## Chlorocebus sabaeus ACOT9 Acyl-CoA thioesterase 9 [A0A0D9RPJ3]

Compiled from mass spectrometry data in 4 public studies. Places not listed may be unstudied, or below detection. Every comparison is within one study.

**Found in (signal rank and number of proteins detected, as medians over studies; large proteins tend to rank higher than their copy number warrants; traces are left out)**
• COS-7 cells; rank 1000 of 7900 (1 study)
• Vero E6 cells; rank 2000 of 5100 (2 studies, 1500 to 2500)
• Vero E6 cells (Chlorocebus sabaeus with Severe acute respiratory syndrome coronavirus 2); rank 1900 of 4400 (3 studies, 1400 to 2300)